Title: PM37 Seed maturation protein PM37 in Glycine max

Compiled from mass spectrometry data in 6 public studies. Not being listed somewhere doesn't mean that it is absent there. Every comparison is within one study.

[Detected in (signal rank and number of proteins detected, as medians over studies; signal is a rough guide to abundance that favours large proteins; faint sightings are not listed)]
* tofu | rank 460 of 1300 (1 study)
* alternative protein food | rank 980 of 4300 (1 study)
* seed | rank 940 of 3500 (1 study)
* miso (microbial community with Glycine max) | rank 800 of 1200 (1 study)
* leaf | rank 1700 of 4500 (2 studies, 1200 to 2200)
* root | rank 2500 of 5500 (1 study)

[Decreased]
* flooding (2 days) vs non-flooded, in wild type — roots including hypocotyl of 4-day-old soybean seedlings, cultivar Enrei — 2.6-fold (n=3)